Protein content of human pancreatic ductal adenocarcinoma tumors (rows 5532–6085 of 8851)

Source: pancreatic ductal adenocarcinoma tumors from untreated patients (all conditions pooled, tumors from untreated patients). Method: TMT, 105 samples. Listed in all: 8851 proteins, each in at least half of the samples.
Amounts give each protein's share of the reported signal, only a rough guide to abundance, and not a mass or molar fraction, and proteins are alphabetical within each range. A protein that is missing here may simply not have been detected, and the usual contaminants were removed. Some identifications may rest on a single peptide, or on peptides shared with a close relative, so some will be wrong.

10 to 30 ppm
- AAAS Aladin
- ABCB8 Mitochondrial potassium channel ATP-binding subunit
- ABI2 Abl interactor 2
- ACOX2 Peroxisomal acyl-coenzyme A oxidase 2
- ACSM3 Acyl-coenzyme A synthetase ACSM3, mitochondrial
- ACTR3B Actin-related protein 3B
- ACTR5 Actin-related protein 5
- ADD2 Beta-adducin
- ADGRG1 Adhesion G-protein coupled receptor G1
- ADH4 All-trans-retinol dehydrogenase [NAD(+)] ADH4
- AFF4 AF4/FMR2 family member 4
- AGA N(4)-(beta-N-acetylglucosaminyl)-L-asparaginase
- AKAP11 A-kinase anchor protein 11
- AKTIP AKT-interacting protein
- ALB Albumin
- ALDH3B1 Aldehyde dehydrogenase family 3 member B1
- ALG1 Chitobiosyldiphosphodolichol beta-mannosyltransferase
- AMDHD2 N-acetylglucosamine-6-phosphate deacetylase
- AMOTL1 Angiomotin-like protein 1
- ANTXR2 Anthrax toxin receptor 2
- AP1S2 AP-1 complex subunit sigma-2
- AP1S3 AP-1 complex subunit sigma-3
- AP3M2 AP-3 complex subunit mu-2
- APBB2 Amyloid beta precursor protein binding family B member 2
- ARHGAP31 Rho GTPase-activating protein 31
- ARHGEF40 Rho guanine nucleotide exchange factor 40
- ARHGEF5 Rho guanine nucleotide exchange factor 5
- ARID4B AT-rich interactive domain-containing protein 4B
- ARMCX1 Armadillo repeat-containing X-linked protein 1
- AS3MT Arsenite methyltransferase
- ATG2B Autophagy-related protein 2 homolog B
- ATP1A3 Sodium/potassium-transporting ATPase subunit alpha-3
- ATP6AP2 Renin receptor
- ATP7A Copper-transporting ATPase 1
- BAZ1A Bromodomain adjacent to zinc finger domain protein 1A
- BBX HMG box transcription factor BBX
- BCHE Cholinesterase
- BCL7C B-cell CLL/lymphoma 7 protein family member C
- BIRC2 Baculoviral IAP repeat-containing protein 2
- BLNK B-cell linker protein
- BLOC1S1 Biogenesis of lysosome-related organelles complex 1 subunit 1
- BLOC1S5 Biogenesis of lysosome-related organelles complex 1 subunit 5
- BNC2 Zinc finger protein basonuclin-2
- BNIP2 BCL2/adenovirus E1B 19 kDa protein-interacting protein 2
- BPIFB1 BPI fold-containing family B member 1
- BRD2 Bromodomain-containing protein 2
- BRD7 Bromodomain-containing protein 7
- BRD8 Bromodomain-containing protein 8
- BRI3BP BRI3-binding protein
- C11orf98 Uncharacterized protein C11orf98
- C1GALT1 Glycoprotein-N-acetylgalactosamine 3-beta-galactosyltransferase 1
- C2orf49 Ashwin
- C3orf38 Uncharacterized protein C3orf38
- C8orf33 UPF0488 protein C8orf33
- CA4 Carbonic anhydrase 4
- CAAP1 Caspase activity and apoptosis inhibitor 1
- CAB39L Calcium-binding protein 39-like
- CADM4 Cell adhesion molecule 4
- CADPS2 Calcium-dependent secretion activator 2
- CALML4 Calmodulin-like protein 4
- CAMK4 Calcium/calmodulin-dependent protein kinase type IV
- CARD11 Caspase recruitment domain-containing protein 11
- CARD19 Caspase recruitment domain-containing protein 19
- CASP9 Caspase-9
- CAV2 Caveolin-2
- CBX4 E3 SUMO-protein ligase CBX4
- CCDC102A Coiled-coil domain-containing protein 102A
- CCDC137 Coiled-coil domain-containing protein 137
- CCDC88B Coiled-coil domain-containing protein 88B
- CCDC88C Protein Daple
- CCL14 C-C motif chemokine 14
- CCN5 CCN family member 5
- CCNT1 Cyclin-T1
- CD36 Platelet glycoprotein 4
- CDC34 Ubiquitin-conjugating enzyme E2 R1
- CDC42EP2 Cdc42 effector protein 2
- CDK4 Cyclin-dependent kinase 4
- CDK7 Cyclin-dependent kinase 7
- CDKN2AIPNL CDKN2AIP N-terminal-like protein
- CDKN2B Cyclin-dependent kinase 4 inhibitor B
- CEACAM6 Cell adhesion molecule CEACAM6
- CEACAM7 Cell adhesion molecule CEACAM7
- CENPB Major centromere autoantigen B
- CEP131 Centrosomal protein of 131 kDa
- CEP350 Centrosome-associated protein 350
- CETN3 Centrin-3
- CHD1 Chromodomain-helicase-DNA-binding protein 1
- CHL1 Neural cell adhesion molecule L1-like protein
- CHST14 Carbohydrate sulfotransferase 14
- CINP Cyclin-dependent kinase 2-interacting protein
- CLN5 Bis(monoacylglycero)phosphate synthase CLN5
- CLP1 Polyribonucleotide 5'-hydroxyl-kinase Clp1
- CMTR2 Cap-specific mRNA (nucleoside-2'-O-)-methyltransferase 2
- CNOT4 CCR4-NOT transcription complex subunit 4
- CNOT7 CCR4-NOT transcription complex subunit 7
- CNTN1 Contactin-1
- CNTRL Centriolin
- COIL Coilin
- COLEC11 Collectin-11
- CPNE8 Copine-8
- CRABP1 Cellular retinoic acid-binding protein 1
- CREBBP CREB-binding protein
- CRIPT Cysteine-rich PDZ-binding protein
- CRTC2 CREB-regulated transcription coactivator 2
- CXCL12 Stromal cell-derived factor 1
- CYFIP2 Cytoplasmic FMR1-interacting protein 2
- CYP1B1 Cytochrome P450 1B1
- CYRIA CYFIP-related Rac1 interactor A
- DCAF5 DDB1- and CUL4-associated factor 5
- DCAKD Dephospho-CoA kinase domain-containing protein
- DCP1A mRNA-decapping enzyme 1A
- DCP1B mRNA-decapping enzyme 1B
- DCUN1D5 DCN1-like protein 5
- DDHD1 Phospholipase DDHD1
- DDX31 ATP-dependent DNA helicase DDX31
- DDX51 ATP-dependent RNA helicase DDX51
- DENND4A C-myc promoter-binding protein
- DERPC Decreased expression in renal and prostate cancer protein
- DGKZ Diacylglycerol kinase zeta
- DGUOK Deoxyguanosine kinase, mitochondrial
- DHODH Dihydroorotate dehydrogenase (quinone), mitochondrial
- DHX32 Putative pre-mRNA-splicing factor ATP-dependent RNA helicase DHX32
- DHX40 Probable ATP-dependent RNA helicase DHX40
- DOK2 Docking protein 2
- DPYS Dihydropyrimidinase
- DSN1 Kinetochore-associated protein DSN1 homolog
- DUS3L tRNA-dihydrouridine(47) synthase [NAD(P)(+)]-like
- DVL3 Segment polarity protein dishevelled homolog DVL-3
- DYNC2H1 Cytoplasmic dynein 2 heavy chain 1
- ECSIT Evolutionarily conserved signaling intermediate in Toll pathway, mitochondrial
- EED Polycomb protein EED
- EEPD1 Endonuclease/exonuclease/phosphatase family domain-containing protein 1
- EIF4E3 Eukaryotic translation initiation factor 4E type 3
- EMC3 ER membrane protein complex subunit 3
- ENGASE Cytosolic endo-beta-N-acetylglucosaminidase
- ENSG00000153789
- ENSG00000164172
- ENSG00000231475
- EP400 E1A-binding protein p400
- EPB41L5 Band 4.1-like protein 5
- EPHB4 Ephrin type-B receptor 4
- ERCC2 General transcription and DNA repair factor IIH helicase subunit XPD
- ERGIC2 Endoplasmic reticulum-Golgi intermediate compartment protein 2
- ERICH5 Glutamate-rich protein 5
- EVI5 Ecotropic viral integration site 5 protein homolog
- F3 Tissue factor
- FAIM Fas apoptotic inhibitory molecule 1
- FAM120B Constitutive coactivator of peroxisome proliferator-activated receptor gamma
- FAM168A Protein FAM168A
- FAM83B Protein FAM83B
- FBLL1 RNA 2'-O-methyltransferase FBLL1
- FGD6 FYVE, RhoGEF and PH domain-containing protein 6
- FGFR1OP2 FGFR1 oncogene partner 2
- FILIP1 Filamin-A-interacting protein 1
- FKBP14 Peptidyl-prolyl cis-trans isomerase FKBP14
- FMN1 Formin-1
- FMO3 Flavin-containing monooxygenase 3
- FMO5 Flavin-containing monooxygenase 5
- FOSL2 Fos-related antigen 2
- FRA10AC1 Protein FRA10AC1
- FRK Tyrosine-protein kinase FRK
- FUT11 GDP-fucose protein O-fucosyltransferase 4
- GADD45GIP1 Large ribosomal subunit protein mL64
- GAP43 Neuromodulin
- GAS6 Growth arrest-specific protein 6
- GCNT3 Beta-1,3-galactosyl-O-glycosyl-glycoprotein beta-1,6-N-acetylglucosaminyltransferase 3
- GDAP1 Ganglioside-induced differentiation-associated protein 1
- GDAP2 Ganglioside-induced differentiation-associated protein 2
- GDE1 Glycerophosphodiester phosphodiesterase 1
- GFM2 Ribosome-releasing factor 2, mitochondrial
- GIGYF1 GRB10-interacting GYF protein 1
- GIPC3 PDZ domain-containing protein GIPC3
- GLE1 mRNA export factor GLE1
- GNL3L Guanine nucleotide-binding protein-like 3-like protein
- GORAB RAB6-interacting golgin
- GPATCH1 G patch domain-containing protein 1
- GPCPD1 Glycerophosphocholine phosphodiesterase GPCPD1
- GPR107 Protein GPR107
- GPRC5C G-protein coupled receptor family C group 5 member C
- GPRIN3 G protein-regulated inducer of neurite outgrowth 3
- GRAMD4 GRAM domain-containing protein 4
- GRAP2 GRB2-related adapter protein 2
- GRB7 Growth factor receptor-bound protein 7
- GSN Gelsolin
- GTF2A1 Transcription initiation factor IIA subunit 1
- GTF3C2 General transcription factor 3C polypeptide 2
- GTPBP6 Putative GTP-binding protein 6
- GUCY1A2 Guanylate cyclase soluble subunit alpha-2
- GZMA Granzyme A
- HAPLN1 Hyaluronan and proteoglycan link protein 1
- HDAC3 Histone deacetylase 3
- HDAC4 Histone deacetylase 4
- HEATR3 HEAT repeat-containing protein 3
- HELZ2 3'-5' exoribonuclease HELZ2
- HGF Hepatocyte growth factor
- HGFAC Hepatocyte growth factor activator serine protease
- HIF1AN Hypoxia-inducible factor 1-alpha inhibitor
- HLA-DMA HLA class II histocompatibility antigen, DM alpha chain
- HLA-F HLA class I histocompatibility antigen, alpha chain F
- HPS3 BLOC-2 complex member HPS3
- HPS6 BLOC-2 complex member HPS6
- HSPB7 Heat shock protein beta-7
- IFITM3 Interferon-induced transmembrane protein 3
- IFT122 Intraflagellar transport protein 122 homolog
- IFT74 Intraflagellar transport protein 74 homolog
- IGHV3-13 Immunoglobulin heavy variable 3-13
- IGHV3-38 Probable non-functional immunoglobulin heavy variable 3-38
- IGKV1-27 Immunoglobulin kappa variable 1-27
- IGLL1 Immunoglobulin lambda-like polypeptide 1
- IKZF1 DNA-binding protein Ikaros
- INA Alpha-internexin
- INO80 Chromatin-remodeling ATPase INO80
- INPP5F Phosphatidylinositide phosphatase SAC2
- INTS11 Integrator complex subunit 11
- INTS2 Integrator complex subunit 2
- INTS7 Integrator complex subunit 7
- IRAK1 Interleukin-1 receptor-associated kinase 1
- IRF8 Interferon regulatory factor 8
- IRS2 Insulin receptor substrate 2
- ITGA7 Integrin alpha-7
- ITLN1 Intelectin-1
- ITPKB Inositol-trisphosphate 3-kinase B
- KDM2A Lysine-specific demethylase 2A
- KDM4A Lysine-specific demethylase 4A
- KIAA0319L Dyslexia-associated protein KIAA0319-like protein
- KIAA0513 Uncharacterized protein KIAA0513
- KIAA0930 Uncharacterized protein KIAA0930
- KIDINS220 Kinase D-interacting substrate of 220 kDa
- KIN DNA/RNA-binding protein KIN17
- KLC1 Kinesin light chain 1
- KLK6 Kallikrein-6
- KPNA2 Importin subunit alpha-1
- LAIR1 Leukocyte-associated immunoglobulin-like receptor 1
- LARP1B La-related protein 1B
- LBH Protein LBH
- LDLR Low-density lipoprotein receptor
- LIPH Lipase member H
- LOXL4 Lysyl oxidase homolog 4
- LPIN2 Phosphatidate phosphatase LPIN2
- LRMDA Leucine-rich melanocyte differentiation-associated protein
- LRRC1 Leucine-rich repeat-containing protein 1
- LRRC20 Leucine-rich repeat-containing protein 20
- LRRC8A Volume-regulated anion channel subunit LRRC8A
- LYPD3 Ly6/PLAUR domain-containing protein 3
- LYRM4 LYR motif-containing protein 4
- MAK16 Protein MAK16 homolog
- MALT1 Mucosa-associated lymphoid tissue lymphoma translocation protein 1
- MAPK7 Mitogen-activated protein kinase 7
- MAST4 Microtubule-associated serine/threonine-protein kinase 4
- MBNL2 Muscleblind-like protein 2
- MED10 Mediator of RNA polymerase II transcription subunit 10
- MED25 Mediator of RNA polymerase II transcription subunit 25
- MED6 Mediator of RNA polymerase II transcription subunit 6
- MEGF6 Multiple epidermal growth factor-like domains protein 6
- MEIOC Meiosis-specific coiled-coil domain-containing protein MEIOC
- MEN1 Menin
- METTL16 RNA N(6)-adenosine-methyltransferase METTL16
- METTL5 rRNA N(6)-adenosine-methyltransferase METTL5
- MFN1 Mitofusin-1
- MGAT2 Alpha-1,6-mannosyl-glycoprotein 2-beta-N-acetylglucosaminyltransferase
- MGAT5 Alpha-1,6-mannosylglycoprotein 6-beta-N-acetylglucosaminyltransferase A
- MIB2 E3 ubiquitin-protein ligase MIB2
- MID1 E3 ubiquitin-protein ligase Midline-1
- MIEF1 Mitochondrial dynamics protein MIEF1
- MKRN1 E3 ubiquitin-protein ligase makorin-1
- MLH1 DNA mismatch repair protein Mlh1
- MMP12 Macrophage metalloelastase
- MMTAG2 Multiple myeloma tumor-associated protein 2
- MOB3A MOB kinase activator 3A
- MON1B Vacuolar fusion protein MON1 homolog B
- MPHOSPH6 M-phase phosphoprotein 6
- MPP7 MAGUK p55 subfamily member 7
- MRPL14 Large ribosomal subunit protein uL14m
- MRPL22 Large ribosomal subunit protein uL22m
- MRPL28 Large ribosomal subunit protein bL28m
- MRPL32 Large ribosomal subunit protein bL32m
- MRPL41 Large ribosomal subunit protein mL41
- MRPL54 Large ribosomal subunit protein mL54
- MRPL55 Large ribosomal subunit protein mL55
- MRPS10 Small ribosomal subunit protein uS10m
- MRPS18B Small ribosomal subunit protein mS40
- MRPS2 Small ribosomal subunit protein uS2m
- MSRB2 Methionine-R-sulfoxide reductase B2, mitochondrial
- MT-CO3 Cytochrome c oxidase subunit 3
- MT1X Metallothionein-1X
- MTHFR Methylenetetrahydrofolate reductase (NADPH)
- MTMR10 Myotubularin-related protein 10
- MTMR14 Phosphatidylinositol-3,5-bisphosphate 3-phosphatase MTMR14
- MXRA8 Matrix remodeling-associated protein 8
- MYL4 Myosin light chain 4
- MYO9A Unconventional myosin-IXa
- NAA16 N-alpha-acetyltransferase 16, NatA auxiliary subunit
- NADK NAD kinase
- NAIP Baculoviral IAP repeat-containing protein 1
- NCKIPSD NCK-interacting protein with SH3 domain
- NCOA2 Nuclear receptor coactivator 2
- NCSTN Nicastrin
- NDUFA13 NADH dehydrogenase [ubiquinone] 1 alpha subcomplex subunit 13
- NDUFAF1 Complex I intermediate-associated protein 30, mitochondrial
- NDUFB1 NADH dehydrogenase [ubiquinone] 1 beta subcomplex subunit 1
- NDUFB8 NADH dehydrogenase [ubiquinone] 1 beta subcomplex subunit 8, mitochondrial
- NEPRO Nucleolus and neural progenitor protein
- NFAT5 Nuclear factor of activated T-cells 5
- NFIA Nuclear factor 1 A-type
- NFIB Nuclear factor 1 B-type
- NFX1 Transcriptional repressor NF-X1
- NGDN Neuroguidin
- NHSL2 NHS-like protein 2
- NKAP NF-kappa-B-activating protein
- NME7 Nucleoside diphosphate kinase homolog 7
- NMNAT3 Nicotinamide/nicotinic acid mononucleotide adenylyltransferase 3
- NOC4L Nucleolar complex protein 4 homolog
- NOL8 Nucleolar protein 8
- NOP9 Nucleolar protein 9
- NR2C2 Nuclear receptor subfamily 2 group C member 2
- NRP2 Neuropilin-2
- NSMAF Protein FAN
- NSUN5 28S rRNA (cytosine-C(5))-methyltransferase
- NTAN1 Protein N-terminal asparagine amidohydrolase
- NTN4 Netrin-4
- NUDT14 Uridine diphosphate glucose pyrophosphatase NUDT14
- OAF Out at first protein homolog
- OASL 2'-5'-oligoadenylate synthase-like protein
- OMA1 Metalloendopeptidase OMA1, mitochondrial
- ORC5 Origin recognition complex subunit 5
- OSBPL11 Oxysterol-binding protein-related protein 11
- OSTC Oligosaccharyltransferase complex subunit OSTC
- OTUD6B Deubiquitinase OTUD6B
- PABPC4L Polyadenylate-binding protein 4-like
- PACSIN1 Protein kinase C and casein kinase substrate in neurons protein 1
- PADI1 Protein-arginine deiminase type-1
- PAFAH2 Platelet-activating factor acetylhydrolase 2, cytoplasmic
- PAN3 PAN2-PAN3 deadenylation complex subunit PAN3
- PAPPA Pappalysin-1
- PARP2 Poly [ADP-ribose] polymerase 2
- PARS2 Probable proline--tRNA ligase, mitochondrial
- PARVB Beta-parvin
- PCDHGC5 Protocadherin gamma-C5
- PDK1 [Pyruvate dehydrogenase (acetyl-transferring)] kinase isozyme 1, mitochondrial
- PDK2 [Pyruvate dehydrogenase (acetyl-transferring)] kinase isozyme 2, mitochondrial
- PDZD8 PDZ domain-containing protein 8
- PEX11B Peroxisomal membrane protein 11B
- PFKFB3 6-phosphofructo-2-kinase/fructose-2,6-bisphosphatase 3
- PGC Gastricsin
- PHC3 Polyhomeotic-like protein 3
- PHKG2 Phosphorylase b kinase gamma catalytic chain, liver/testis isoform
- PHRF1 PHD and RING finger domain-containing protein 1
- PHYH Phytanoyl-CoA dioxygenase, peroxisomal
- PHYHIPL Phytanoyl-CoA hydroxylase-interacting protein-like
- PI4KB Phosphatidylinositol 4-kinase beta
- PIH1D1 PIH1 domain-containing protein 1
- PIK3CA Phosphatidylinositol 4,5-bisphosphate 3-kinase catalytic subunit alpha isoform
- PIK3CB Phosphatidylinositol 4,5-bisphosphate 3-kinase catalytic subunit beta isoform
- PIP4P1 Type 1 phosphatidylinositol 4,5-bisphosphate 4-phosphatase
- PISD Phosphatidylserine decarboxylase proenzyme, mitochondrial
- PITPNM1 Membrane-associated phosphatidylinositol transfer protein 1
- PLCE1 1-phosphatidylinositol 4,5-bisphosphate phosphodiesterase epsilon-1
- PLCL2 Inactive phospholipase C-like protein 2
- PLEKHA3 Pleckstrin homology domain-containing family A member 3
- PLEKHG3 Pleckstrin homology domain-containing family G member 3
- PLPP3 Phospholipid phosphatase 3
- PLXNA1 Plexin-A1
- PLXNC1 Plexin-C1
- PNPLA8 Calcium-independent phospholipase A2-gamma
- POGK Pogo transposable element with KRAB domain
- POLD2 DNA polymerase delta subunit 2
- POLR2I DNA-directed RNA polymerase II subunit RPB9
- POP1 Ribonucleases P/MRP protein subunit POP1
- PPP1R14B Protein phosphatase 1 regulatory subunit 14B
- PRAG1 Inactive tyrosine-protein kinase PRAG1
- PROC Vitamin K-dependent protein C
- PTBP2 Polypyrimidine tract-binding protein 2
- PTN Pleiotrophin
- PTPRS Receptor-type tyrosine-protein phosphatase S
- PVR Poliovirus receptor
- PXK PX domain-containing protein kinase-like protein
- QPCT Glutaminyl-peptide cyclotransferase
- QTRT2 Queuine tRNA-ribosyltransferase accessory subunit 2
- RAB3IL1 Guanine nucleotide exchange factor for Rab-3A
- RAB9A Ras-related protein Rab-9A
- RABEPK Rab9 effector protein with kelch motifs
- RABIF Guanine nucleotide exchange factor MSS4
- RALYL RNA-binding Raly-like protein
- RANBP6 Ran-binding protein 6
- RAPGEF1 Rap guanine nucleotide exchange factor 1
- RASGRP2 RAS guanyl-releasing protein 2
- RBL2 Retinoblastoma-like protein 2
- RBMS1 RNA-binding motif, single-stranded-interacting protein 1
- RCC1L RCC1-like G exchanging factor-like protein
- RCOR3 REST corepressor 3
- RELB Transcription factor RelB
- RERG Ras-related and estrogen-regulated growth inhibitor
- RFX1 MHC class II regulatory factor RFX1
- RFX5 DNA-binding protein RFX5
- RGL2 Ral guanine nucleotide dissociation stimulator-like 2
- RHOF Rho-related GTP-binding protein RhoF
- RILPL2 RILP-like protein 2
- RIN3 Ras and Rab interactor 3
- RIOK1 Serine/threonine-protein kinase RIO1
- RIOX1 Ribosomal oxygenase 1
- RIOX2 Ribosomal oxygenase 2
- RMC1 Regulator of MON1-CCZ1 complex
- RMDN2 Regulator of microtubule dynamics protein 2
- RNF7 RING-box protein 2
- ROR2 Tyrosine-protein kinase transmembrane receptor ROR2
- RPP38 Ribonuclease P protein subunit p38
- RPS19BP1 Active regulator of SIRT1
- RSBN1 Lysine-specific demethylase 9
- RWDD4 RWD domain-containing protein 4
- SAT2 Thialysine N-epsilon-acetyltransferase
- SBF2 Myotubularin-related protein 13
- SBNO1 Protein strawberry notch homolog 1
- SCARF2 Scavenger receptor class F member 2
- SCUBE3 Signal peptide, CUB and EGF-like domain-containing protein 3
- SCYL3 Protein-associating with the carboxyl-terminal domain of ezrin
- SELENOK Selenoprotein K
- SELENOO Protein adenylyltransferase SelO, mitochondrial
- SERPINA10 Protein Z-dependent protease inhibitor
- SETMAR Histone-lysine N-methyltransferase SETMAR
- SETX Probable helicase senataxin
- SFRP1 Secreted frizzled-related protein 1
- SGSH N-sulphoglucosamine sulphohydrolase
- SGTB Small glutamine-rich tetratricopeptide repeat-containing protein beta
- SHARPIN Sharpin
- SHROOM2 Protein Shroom2
- SIGLEC1 Sialoadhesin
- SIPA1L3 Signal-induced proliferation-associated 1-like protein 3
- SIRT1 NAD-dependent protein deacetylase sirtuin-1
- SIRT3 NAD-dependent protein deacetylase sirtuin-3, mitochondrial
- SLC16A7 Monocarboxylate transporter 2
- SLC1A4 Neutral amino acid transporter A
- SLC30A9 Proton-coupled zinc antiporter SLC30A9, mitochondrial
- SLC35A4 Probable UDP-sugar transporter protein SLC35A4
- SLC39A10 Zinc transporter ZIP10
- SLC9A9 Sodium/hydrogen exchanger 9
- SLCO2A1 Solute carrier organic anion transporter family member 2A1
- SLFN11 Schlafen family member 11
- SLIT3 Slit homolog 3 protein
- SMARCAD1 SWI/SNF-related matrix-associated actin-dependent regulator of chromatin subfamily A containing DEAD/H box 1
- SMARCD1 SWI/SNF-related matrix-associated actin-dependent regulator of chromatin subfamily D member 1
- SMG6 Telomerase-binding protein EST1A
- SMG9 Nonsense-mediated mRNA decay factor SMG9
- SMPDL3B Acid sphingomyelinase-like phosphodiesterase 3b
- SNRK SNF-related serine/threonine-protein kinase
- SNRNP27 U4/U6.U5 small nuclear ribonucleoprotein 27 kDa protein
- SNX11 Sorting nexin-11
- SOX9 Transcription factor SOX-9
- SPAG1 Sperm-associated antigen 1
- SPN Leukosialin
- SPTY2D1 Protein SPT2 homolog
- SRF Serum response factor
- SRGAP2 SLIT-ROBO Rho GTPase-activating protein 2
- STAP2 Signal-transducing adaptor protein 2
- STARD7 StAR-related lipid transfer protein 7, mitochondrial
- STAT5A Signal transducer and activator of transcription 5A
- STK11IP Serine/threonine-protein kinase 11-interacting protein
- STK17B Serine/threonine-protein kinase 17B
- SUDS3 Sin3 histone deacetylase corepressor complex component SDS3
- SULF2 Extracellular sulfatase Sulf-2
- SYN1 Synapsin-1
- SYNE3 Nesprin-3
- TAB2 TGF-beta-activated kinase 1 and MAP3K7-binding protein 2
- TACC3 Transforming acidic coiled-coil-containing protein 3
- TAF4 Transcription initiation factor TFIID subunit 4
- TAF5 Transcription initiation factor TFIID subunit 5
- TAOK2 Serine/threonine-protein kinase TAO2
- TATDN3 Deoxyribonuclease TATDN3
- TBC1D10C Carabin
- TBC1D24 TBC1 domain family member 24
- TC2N Tandem C2 domains nuclear protein
- TCP11L1 T-complex protein 11-like protein 1
- TDRD7 Tudor domain-containing protein 7
- TERF2 Telomeric repeat-binding factor 2
- TFE3 Transcription factor E3
- TFEB Transcription factor EB
- THADA tRNA (32-2'-O)-methyltransferase regulator THADA
- THNSL1 Threonine synthase-like 1
- TIMM21 Mitochondrial import inner membrane translocase subunit Tim21
- TJAP1 Tight junction-associated protein 1
- TMC5 Transmembrane channel-like protein 5
- TMEM115 Transmembrane protein 115
- TMEM167B Protein kish-B
- TMEM19 Transmembrane protein 19
- TMEM230 Transmembrane protein 230
- TMEM62 Transmembrane protein 62
- TMX4 Thioredoxin-related transmembrane protein 4
- TNS4 Tensin-4
- TOM1L1 TOM1-like protein 1
- TOR1A Torsin-1A
- TOR4A Torsin-4A
- TP53RK EKC/KEOPS complex subunit TP53RK
- TPK1 Thiamine pyrophosphokinase 1
- TPRG1L Tumor protein p63-regulated gene 1-like protein
- TPRKB EKC/KEOPS complex subunit TPRKB
- TPST2 Protein-tyrosine sulfotransferase 2
- TRAF3IP3 TRAF3-interacting JNK-activating modulator
- TRAPPC5 Trafficking protein particle complex subunit 5
- TREX1 Three-prime repair exonuclease 1
- TRIM11 E3 ubiquitin-protein ligase TRIM11
- TRPT1 tRNA 2'-phosphotransferase 1
- TSC1 Hamartin
- TSPAN15 Tetraspanin-15
- TTC33 Tetratricopeptide repeat protein 33
- TTC4 Tetratricopeptide repeat protein 4
- TTC7A Tetratricopeptide repeat protein 7A
- TTC7B Tetratricopeptide repeat protein 7B
- TUBA8 Tubulin alpha-8 chain
- TUFT1 Tuftelin
- TUT7 Terminal uridylyltransferase 7
- TWSG1 Twisted gastrulation protein homolog 1
- UBE2R2 Ubiquitin-conjugating enzyme E2 R2
- UBE2V1 Ubiquitin-conjugating enzyme E2 variant 1
- UBR3 E3 ubiquitin-protein ligase UBR3
- UCK2 Uridine-cytidine kinase 2
- UCKL1 Uridine-cytidine kinase-like 1
- UQCC1 Ubiquinol-cytochrome c reductase complex assembly factor 1
- USF2 Upstream stimulatory factor 2
- USP19 Ubiquitin carboxyl-terminal hydrolase 19
- USP34 Ubiquitin carboxyl-terminal hydrolase 34
- USP36 Ubiquitin carboxyl-terminal hydrolase 36
- USP40 Ubiquitin carboxyl-terminal hydrolase 40
- UTP14A U3 small nucleolar RNA-associated protein 14 homolog A
- UTP20 Small subunit processome component 20 homolog
- UTP25 U3 small nucleolar RNA-associated protein 25 homolog
- UTP3 Something about silencing protein 10
- UTP6 U3 small nucleolar RNA-associated protein 6 homolog
- UXT Protein UXT
- VAT1L Synaptic vesicle membrane protein VAT-1 homolog-like
- VAV3 Guanine nucleotide exchange factor VAV3
- VGLL4 Transcription cofactor vestigial-like protein 4
- VIP VIP peptides
- VMA22 Vacuolar ATPase assembly protein VMA22
- VNN1 Pantetheinase
- VPS37C Vacuolar protein sorting-associated protein 37C
- VRK2 Serine/threonine-protein kinase VRK2
- VSIG4 V-set and immunoglobulin domain-containing protein 4
- WDFY3 WD repeat and FYVE domain-containing protein 3
- WDR19 WD repeat-containing protein 19
- WDR41 WD repeat-containing protein 41
- WDR55 WD repeat-containing protein 55
- WDR59 GATOR2 complex protein WDR59
- WDR74 WD repeat-containing protein 74
- WDTC1 WD and tetratricopeptide repeats protein 1
- WLS Protein wntless homolog
- WNK2 Serine/threonine-protein kinase WNK2
- YME1L1 ATP-dependent zinc metalloprotease YME1L1
- ZAP70 Tyrosine-protein kinase ZAP-70
- ZBTB8OS Protein archease
- ZFAND6 AN1-type zinc finger protein 6
- ZNF512B Zinc finger protein 512B
- ZNF574 Zinc finger protein 574
- ZNF592 Zinc finger protein 592
- ZNF706 Zinc finger protein 706
- ZNRF2 E3 ubiquitin-protein ligase ZNRF2